RUK – Serine/threonine-protein kinase RUNKEL in Arabidopsis thaliana

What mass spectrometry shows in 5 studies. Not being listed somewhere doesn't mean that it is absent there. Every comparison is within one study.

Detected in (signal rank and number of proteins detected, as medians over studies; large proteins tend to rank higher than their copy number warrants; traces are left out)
- cultured cells; #1100 of 3500 (1 study)
- cell suspension culture; #2200 of 4800 (1 study)
- whole plant; #4000 of 8300 (2 studies, 2500 to 5400)

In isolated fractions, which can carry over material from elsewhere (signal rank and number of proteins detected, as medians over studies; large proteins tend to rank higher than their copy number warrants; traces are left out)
- cultured cells, clathrin-coated vesicles; #840 of 3400 (1 study)

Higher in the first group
- phosphate vs phosphite — Arabidopsis thaliana suspension cell cultures — 1.6× (n=4)